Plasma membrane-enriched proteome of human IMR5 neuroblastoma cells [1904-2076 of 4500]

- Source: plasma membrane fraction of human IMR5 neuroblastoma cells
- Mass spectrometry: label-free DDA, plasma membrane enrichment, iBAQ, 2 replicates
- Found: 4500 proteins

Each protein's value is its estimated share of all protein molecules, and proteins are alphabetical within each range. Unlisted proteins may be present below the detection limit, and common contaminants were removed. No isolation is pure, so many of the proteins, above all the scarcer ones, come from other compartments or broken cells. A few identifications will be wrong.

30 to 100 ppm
- ABCB10, ATP-binding cassette sub-family B member 10, mitochondrial [Q9NRK6]: annotated in: mitochondrion
- ABCB7, Iron-sulfur clusters transporter ABCB7, mitochondrial [O75027]: annotated in: mitochondrion
- ABI1, Abl interactor 1 [Q8IZP0]: annotated in: cytoplasm and nucleus
- ACOT7, Cytosolic acyl coenzyme A thioester hydrolase [O00154]: annotated in: cytoplasm and cytosol
- ADAM9, Disintegrin and metalloproteinase domain-containing protein 9 [Q13443]: annotated in: cell membrane and secreted
- ADSS2, Adenylosuccinate synthetase isozyme 2 [P30520]: annotated in: cytoplasm and mitochondrion
- ANGEL1, Protein angel homolog 1 [Q9UNK9]
- ANK3, Ankyrin-3 [Q12955]: annotated in: cytoplasm and cytoskeleton
- AP1M1, AP-1 complex subunit mu-1 [Q9BXS5]: annotated in: Golgi and cytoplasmic vesicle
- ARPC3, Actin-related protein 2/3 complex subunit 3 [O15145]: annotated in: cytoplasm and cytoskeleton
- ATG3, Ubiquitin-like-conjugating enzyme ATG3 [Q9NT62]: annotated in: cytoplasm
- BAIAP2, BAR/IMD domain-containing adapter protein 2 [Q9UQB8]: annotated in: cytoplasm and membrane
- BZW2, eIF5-mimic protein 1 [Q9Y6E2]: annotated in: cytoplasm
- CHPT1, Cholinephosphotransferase 1 [Q8WUD6]: annotated in: Golgi
- CLN3, Battenin [Q13286]: annotated in: lysosome and late endosome
- CLNS1A, Methylosome subunit pICln [P54105]: annotated in: cytoplasm and cytosol
- CNNM2, Metal transporter CNNM2 [Q9H8M5]: annotated in: cell membrane
- COMMD9, COMM domain-containing protein 9 [Q9P000]: annotated in: nucleus and cytoplasmic vesicle
- COPS5, COP9 signalosome complex subunit 5 [Q92905]: annotated in: cytoplasm and cytosol
- CORO1A, Coronin-1A [P31146]: annotated in: cytoplasm and cytoskeleton
- CPE, Carboxypeptidase E [P16870]: annotated in: cytoplasmic vesicle and secretory vesicle
- CSNK1G2, Casein kinase I isoform gamma-2 [P78368]: annotated in: cytoplasm and cell cortex
- DCTN5, Dynactin subunit 5 [Q9BTE1]: annotated in: cytoplasm and cytoskeleton
- DHRS13, Dehydrogenase/reductase SDR family member 13 [Q6UX07]: annotated in: secreted
- DIAPH1, Protein diaphanous homolog 1 [O60610]: annotated in: cell membrane and cell projection
- DNAJB12, DnaJ homolog subfamily B member 12 [Q9NXW2]: annotated in: endoplasmic reticulum and nucleus
- DRAP1, Dr1-associated corepressor [Q14919]: annotated in: nucleus
- DYNC1LI2, Cytoplasmic dynein 1 light intermediate chain 2 [O43237]: annotated in: cytoplasm and cytoskeleton
- ELOVL6, Very long chain fatty acid elongase 6 [Q9H5J4]: annotated in: endoplasmic reticulum
- FAM234A, Protein FAM234A [Q9H0X4]: annotated in: membrane
- FKBP9, Peptidyl-prolyl cis-trans isomerase FKBP9 [O95302]: annotated in: endoplasmic reticulum
- FMNL2, Formin-like protein 2 [Q96PY5]: annotated in: cytoplasm
- GALNT14, Polypeptide N-acetylgalactosaminyltransferase 14 [Q96FL9]: annotated in: Golgi
- GFPT1, Glutamine--fructose-6-phosphate aminotransferase [isomerizing] 1 [Q06210]
- GHITM, Growth hormone-inducible transmembrane protein [Q9H3K2]: annotated in: mitochondrion
- GLA, Alpha-galactosidase A [P06280]: annotated in: lysosome
- GLUD1/GLUD2, Glutamate dehydrogenase 1, mitochondrial [P00367]: annotated in: mitochondrion and endoplasmic reticulum
- GNPAT, Dihydroxyacetone phosphate acyltransferase [O15228]: annotated in: peroxisome
- H1-4, Histone H1.4 [P10412]: annotated in: nucleus and chromosome
- HEXA, Beta-hexosaminidase subunit alpha [P06865]: annotated in: lysosome
- HGS, Hepatocyte growth factor-regulated tyrosine kinase substrate [O14964]: annotated in: cytoplasm and early endosome membrane
- HINT3, Adenosine 5'-monophosphoramidase HINT3 [Q9NQE9]: annotated in: cytoplasm and nucleus
- HMGB3, High mobility group protein B3 [O15347]: annotated in: nucleus and chromosome
- HMGCS1, Hydroxymethylglutaryl-CoA synthase, cytoplasmic [Q01581]: annotated in: cytoplasm
- HTRA2, Serine protease HTRA2, mitochondrial [O43464]: annotated in: mitochondrion and endoplasmic reticulum
- IQGAP1, Ras GTPase-activating-like protein IQGAP1 [P46940]: annotated in: cell membrane and nucleus
- KDM1A, Lysine-specific histone demethylase 1A [O60341]: annotated in: nucleus and chromosome
- LPCAT3, Lysophospholipid acyltransferase 5 [Q6P1A2]: annotated in: endoplasmic reticulum
- LRRC40, Leucine-rich repeat-containing protein 40 [Q9H9A6]
- MARVELD1, MARVEL domain-containing protein 1 [Q9BSK0]: annotated in: cell membrane and cytoplasm
- MCAM, Cell surface glycoprotein MUC18 [P43121]: annotated in: membrane
- MINPP1, Multiple inositol polyphosphate phosphatase 1 [Q9UNW1]: annotated in: endoplasmic reticulum and secreted
- MLLT11, Protein AF1q [Q13015]: annotated in: nucleus and cytoplasm
- MPDZ, Multiple PDZ domain protein [O75970]: annotated in: cell membrane and apical cell membrane
- MRPL49, Large ribosomal subunit protein mL49 [Q13405]: annotated in: mitochondrion
- MRS2, Magnesium transporter MRS2 homolog, mitochondrial [Q9HD23]: annotated in: mitochondrion
- MYL3/MYL1, Myosin light chain 3 [P08590]
- NAXE, NAD(P)H-hydrate epimerase [Q8NCW5]: annotated in: mitochondrion and secreted
- NDUFAB1, Acyl carrier protein, mitochondrial [O14561]: annotated in: mitochondrion
- NDUFV3, NADH dehydrogenase [ubiquinone] flavoprotein 3, mitochondrial [P56181]: annotated in: mitochondrion
- NHERF2, Na(+)/H(+) exchange regulatory cofactor NHE-RF2 [Q15599]: annotated in: endomembrane system and nucleus
- NT5C3A, Cytosolic 5'-nucleotidase 3A [Q9H0P0]: annotated in: cytoplasm and endoplasmic reticulum
- NUMA1, Nuclear mitotic apparatus protein 1 [Q14980]: annotated in: nucleus and nucleoplasm
- NUP54, Nucleoporin p54 [Q7Z3B4]: annotated in: nucleus and nuclear pore complex
- OAT, Ornithine aminotransferase, mitochondrial [P04181]: annotated in: mitochondrion
- ORAI2, Protein orai-2 [Q96SN7]: annotated in: cell membrane
- ORMDL3, ORM1-like protein 3 [Q8N138]: annotated in: endoplasmic reticulum
- PABPN1, Polyadenylate-binding protein 2 [Q86U42]: annotated in: nucleus and cytoplasm
- PAFAH1B1, Platelet-activating factor acetylhydrolase IB subunit beta [P43034]: annotated in: cytoplasm and cytoskeleton
- PAG1, Phosphoprotein associated with glycosphingolipid-enriched microdomains 1 [Q9NWQ8]: annotated in: cell membrane
- PCBD1, Pterin-4-alpha-carbinolamine dehydratase [P61457]: annotated in: cytoplasm and nucleus
- PCM1, Pericentriolar material 1 protein [Q15154]: annotated in: cytoplasm and cytoskeleton
- PDCD4, Programmed cell death protein 4 [Q53EL6]: annotated in: nucleus and cytoplasm
- PDF, Peptide deformylase, mitochondrial [Q9HBH1]: annotated in: mitochondrion
- PEA15, Astrocytic phosphoprotein PEA-15 [Q15121]: annotated in: cytoplasm
- PFDN6, Prefoldin subunit 6 [O15212]
- PFKL, ATP-dependent 6-phosphofructokinase, liver type [P17858]: annotated in: cytoplasm
- PIGX, GPI alpha-1,4-mannosyltransferase I, stabilizing subunit [Q8TBF5]: annotated in: endoplasmic reticulum
- PLCB1, 1-phosphatidylinositol 4,5-bisphosphate phosphodiesterase beta-1 [Q9NQ66]: annotated in: nucleus and cytoplasm
- PLEKHH3, Pleckstrin homology domain-containing family H member 3 [Q7Z736]
- PPP2R5E, Serine/threonine-protein phosphatase 2A 56 kDa regulatory subunit epsilon isoform [Q16537]: annotated in: cytoplasm
- PRDX5, Peroxiredoxin-5, mitochondrial [P30044]: annotated in: mitochondrion and cytoplasm
- PRPF8, Pre-mRNA-processing-splicing factor 8 [Q6P2Q9]: annotated in: nucleus
- PRPH, Peripherin [P41219]: annotated in: cytoplasm and cytoskeleton
- PSMB7, Proteasome subunit beta type-7 [Q99436]: annotated in: cytoplasm and nucleus
- PSMD3, 26S proteasome non-ATPase regulatory subunit 3 [O43242]
- PSMD6, 26S proteasome non-ATPase regulatory subunit 6 [Q15008]
- PSME1, Proteasome activator complex subunit 1 [Q06323]
- PSMF1, Proteasome inhibitor PI31 subunit [Q92530]: annotated in: cytoplasm and endoplasmic reticulum
- PUF60, Poly(U)-binding-splicing factor PUF60 [Q9UHX1]: annotated in: nucleus
- RBM39, RNA-binding protein 39 [Q14498]: annotated in: nucleus
- RCC2, Protein RCC2 [Q9P258]: annotated in: nucleus and nucleolus
- RFC4, Replication factor C subunit 4 [P35249]: annotated in: nucleus
- RHOBTB3, Rho-related BTB domain-containing protein 3 [O94955]: annotated in: Golgi
- RHOQ, Rho-related GTP-binding protein RhoQ [P17081]: annotated in: cytoplasm and cell membrane
- RNH1, Ribonuclease inhibitor [P13489]: annotated in: cytoplasm and nucleus
- RPA1, Replication protein A 70 kDa DNA-binding subunit [P27694]: annotated in: nucleus and pml body
- RTCB, RNA-splicing ligase RtcB homolog [Q9Y3I0]: annotated in: nucleus and cytoplasm
- SLC25A44, Solute carrier family 25 member 44 [Q96H78]: annotated in: mitochondrion
- SLC29A2, Equilibrative nucleoside transporter 2 [Q14542]: annotated in: apical cell membrane and basolateral cell membrane
- SLC2A4, Solute carrier family 2, facilitated glucose transporter member 4 [P14672]: annotated in: cell membrane and endomembrane system
- SLC35A1, CMP-sialic acid transporter [P78382]: annotated in: Golgi
- SNX4, Sorting nexin-4 [O95219]: annotated in: early endosome membrane
- SNX5, Sorting nexin-5 [Q9Y5X3]: annotated in: endosome and early endosome
- SPG21, Maspardin [Q9NZD8]: annotated in: cytoplasm and cytosol
- SRM, Spermidine synthase [P19623]
- ST6GALNAC3, Alpha-N-acetylgalactosaminide alpha-2,6-sialyltransferase 3 [Q8NDV1]: annotated in: Golgi
- TAX1BP3, Tax1-binding protein 3 [O14907]: annotated in: cytoplasm and nucleus
- TBCD, Tubulin-specific chaperone D [Q9BTW9]: annotated in: cell junction and tight junction
- TMA16, Translation machinery-associated protein 16 [Q96EY4]: annotated in: nucleus
- TMEM214, Transmembrane protein 214 [Q6NUQ4]: annotated in: endoplasmic reticulum
- TMEM50A, Transmembrane protein 50A [O95807]: annotated in: membrane
- TMEM87A, Transmembrane protein 87A [Q8NBN3]: annotated in: cell membrane and Golgi
- TMOD3, Tropomodulin-3 [Q9NYL9]: annotated in: cytoplasm and cytoskeleton
- TNPO3, Transportin-3 [Q9Y5L0]: annotated in: nucleus and cytoplasm
- TRA2A, Transformer-2 protein homolog alpha [Q13595]: annotated in: nucleus
- TSPAN31, Tetraspanin-31 [Q12999]: annotated in: membrane
- UBAP2L, Ubiquitin-associated protein 2-like [Q14157]: annotated in: nucleus and chromosome
- UQCC1, Ubiquinol-cytochrome c reductase complex assembly factor 1 [Q9NVA1]: annotated in: mitochondrion and cytoplasmic vesicle
- USE1, Vesicle transport protein USE1 [Q9NZ43]: annotated in: endoplasmic reticulum
- WLS, Protein wntless homolog [Q5T9L3]: annotated in: Golgi and cytoplasmic vesicle membrane
- XPO7, Exportin-7 [Q9UIA9]: annotated in: cytoplasm and nucleus
- ZDHHC20, Palmitoyltransferase ZDHHC20 [Q5W0Z9]: annotated in: Golgi and cell membrane

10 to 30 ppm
- ADAM22, Disintegrin and metalloproteinase domain-containing protein 22 [Q9P0K1]: annotated in: cell membrane and cell projection
- AHCYL1, S-adenosylhomocysteine hydrolase-like protein 1 [O43865]: annotated in: endoplasmic reticulum and cytoplasm
- ARPC1B, Actin-related protein 2/3 complex subunit 1B [O15143]: annotated in: cytoplasm and cytoskeleton
- ARPC5L, Actin-related protein 2/3 complex subunit 5-like protein [Q9BPX5]: annotated in: cytoplasm and cytoskeleton
- ATP6V0D2, V-type proton ATPase subunit d 2 [Q8N8Y2]
- BNIP1, Vesicle transport protein SEC20 [Q12981]: annotated in: endoplasmic reticulum and mitochondrion
- CCZ1/CCZ1B, Vacuolar fusion protein CCZ1 homolog [P86791]: annotated in: lysosome
- CEPT1, Choline/ethanolaminephosphotransferase 1 [Q9Y6K0]: annotated in: endoplasmic reticulum and nucleus
- COPS7B, COP9 signalosome complex subunit 7b [Q9H9Q2]: annotated in: cytoplasm and nucleus
- DDX6, Probable ATP-dependent RNA helicase DDX6 [P26196]: annotated in: cytoplasm and p-body
- DNPH1, 5-hydroxymethyl-dUMP N-hydrolase [O43598]: annotated in: cytoplasm and nucleus
- DUT, Deoxyuridine 5'-triphosphate nucleotidohydrolase, mitochondrial [P33316]: annotated in: nucleus and mitochondrion
- EIF1, Eukaryotic translation initiation factor 1 [P41567]: annotated in: cytoplasm
- EIF4G1, Eukaryotic translation initiation factor 4 gamma 1 [Q04637]: annotated in: cytoplasm and nucleus
- EMC6, ER membrane protein complex subunit 6 [Q9BV81]: annotated in: endoplasmic reticulum
- GGH, Gamma-glutamyl hydrolase [Q92820]: annotated in: secreted and extracellular space
- GOLGA2, Golgin subfamily A member 2 [Q08379]: annotated in: Golgi and endoplasmic reticulum
- GSTO1, Glutathione S-transferase omega-1 [P78417]: annotated in: cytoplasm and cytosol
- GXYLT1, Glucoside xylosyltransferase 1 [Q4G148]: annotated in: membrane
- ITGA6, Integrin alpha-6 [P23229]: annotated in: cell membrane
- MRPL41, Large ribosomal subunit protein mL41 [Q8IXM3]: annotated in: mitochondrion
- MRPL52, Large ribosomal subunit protein mL52 [Q86TS9]: annotated in: mitochondrion
- MRPL58, Large ribosomal subunit protein mL62 [Q14197]: annotated in: mitochondrion
- MRPL9, Large ribosomal subunit protein bL9m [Q9BYD2]: annotated in: mitochondrion
- NIFK, MKI67 FHA domain-interacting nucleolar phosphoprotein [Q9BYG3]: annotated in: nucleus and nucleolus
- NIPA2, Magnesium transporter NIPA2 [Q8N8Q9]: annotated in: cell membrane and early endosome
- NRSN2, Neurensin-2 [Q9GZP1]: annotated in: membrane
- OLFML3, Olfactomedin-like protein 3 [Q9NRN5]: annotated in: secreted
- PARL, Presenilin-associated rhomboid-like protein, mitochondrial [Q9H300]: annotated in: mitochondrion and nucleus
- PGS1, CDP-diacylglycerol--glycerol-3-phosphate 3-phosphatidyltransferase, mitochondrial [Q32NB8]: annotated in: mitochondrion
- PPEF1, Serine/threonine-protein phosphatase with EF-hands 1 [O14829]
- PPP6C, Serine/threonine-protein phosphatase 6 catalytic subunit [O00743]: annotated in: mitochondrion and cytoplasm
- PRUNE1, Exopolyphosphatase PRUNE1 [Q86TP1]: annotated in: cytoplasm and nucleus
- PTPN13, Tyrosine-protein phosphatase non-receptor type 13 [Q12923]: annotated in: cytoplasm and cytoskeleton
- RFC3, Replication factor C subunit 3 [P40938]: annotated in: nucleus
- SDC2, Syndecan-2 [P34741]: annotated in: membrane
- SEC24C, Protein transport protein Sec24C [P53992]: annotated in: cytoplasmic vesicle and copii-coated vesicle membrane
- SELENOS, Selenoprotein S [Q9BQE4]: annotated in: endoplasmic reticulum and cytoplasm
- SLC25A32, Solute carrier family 25 member 32 [Q9H2D1]: annotated in: mitochondrion
- SLC8A1, Sodium/calcium exchanger 1 [P32418]: annotated in: cell membrane
- SMARCA5, SWI/SNF-related matrix-associated actin-dependent regulator of chromatin subfamily A member 5 [O60264]: annotated in: nucleus and chromosome
- SNRPD1, Small nuclear ribonucleoprotein Sm D1 [P62314]: annotated in: cytoplasm and cytosol
- TBC1D10B, TBC1 domain family member 10B [Q4KMP7]: annotated in: cytoplasm and cell membrane
- TBC1D24, TBC1 domain family member 24 [Q9ULP9]: annotated in: cell membrane and cytoplasm
- TENM4, Teneurin-4 [Q6N022]: annotated in: cell membrane and cell projection
- THOC3, THO complex subunit 3 [Q96J01]: annotated in: nucleus
- TMEM164, Transmembrane protein 164 [Q5U3C3]: annotated in: membrane
- TMTC3, Protein O-mannosyl-transferase TMTC3 [Q6ZXV5]: annotated in: membrane and endoplasmic reticulum
- TUBB6, Tubulin beta-6 chain [Q9BUF5]: annotated in: cytoplasm and cytoskeleton
- UMPS, Uridine 5'-monophosphate synthase [P11172]